Chlorocebus sabaeus TM9SF3 (Transmembrane 9 superfamily member)

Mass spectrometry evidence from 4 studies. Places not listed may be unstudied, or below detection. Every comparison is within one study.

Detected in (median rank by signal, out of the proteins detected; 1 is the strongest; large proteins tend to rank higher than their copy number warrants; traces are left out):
• Vero E6 cells (Chlorocebus sabaeus with Severe acute respiratory syndrome coronavirus 2) | rank 1100 of 4400 (3 studies, 740 to 2100)
• COS-7 cells | rank 1600 of 7900 (1 study)
• Vero E6 cells | rank 1500 of 5100 (2 studies, 830 to 2100)